**PF3D7_0919400 (Protein disulfide isomerase) in Plasmodium falciparum [Q8I2V9]**

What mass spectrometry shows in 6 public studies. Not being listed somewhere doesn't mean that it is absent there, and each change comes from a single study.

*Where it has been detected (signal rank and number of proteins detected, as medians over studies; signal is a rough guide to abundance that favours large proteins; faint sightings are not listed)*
stage V gametocytes — no. 240 of 2300 (1 study)
cultured cells — no. 390 of 3800 (2 studies, 300 to 480)
asexual blood stage (Plasmodium falciparum with Homo sapiens) — no. 580 of 5900 (1 study)
gametocytes — no. 500 of 4300 (1 study)
cultured cells (Plasmodium falciparum with Homo sapiens) — no. 1100 of 2500 (1 study)

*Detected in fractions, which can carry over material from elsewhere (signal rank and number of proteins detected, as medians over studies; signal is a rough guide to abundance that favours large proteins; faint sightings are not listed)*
gametocytes, 45-60% sucrose fraction — no. 140 of 1700 (1 study)
gametocytes, 35-45% sucrose fraction — no. 180 of 1700 (1 study)
gametocytes, 25-35% sucrose fraction — no. 280 of 1600 (1 study)